== Danio rerio Thioredoxin domain-containing protein 9 (txndc9) ==

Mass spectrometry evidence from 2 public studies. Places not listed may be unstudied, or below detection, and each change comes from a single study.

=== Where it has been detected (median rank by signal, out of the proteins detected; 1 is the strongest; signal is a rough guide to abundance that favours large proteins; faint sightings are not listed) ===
PAC2 cells  no. 2100 of 6400 (1 study)
embryo  no. 2300 of 3800 (1 study)

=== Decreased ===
zebrafish PAC2 embryonic cell line cultured cells; day 14 (stationary phase) vs day 8 (exponential phase): 1.6x (n=4)
zebrafish PAC2 embryonic cell line cultured cells; day 28 (late stationary phase) vs day 4 (early exponential phase): 2x (n=3)
zebrafish PAC2 embryonic cell line cultured cells; day 18 (early stationary phase) vs day 7 (mid-exponential phase): 2.1x (n=3)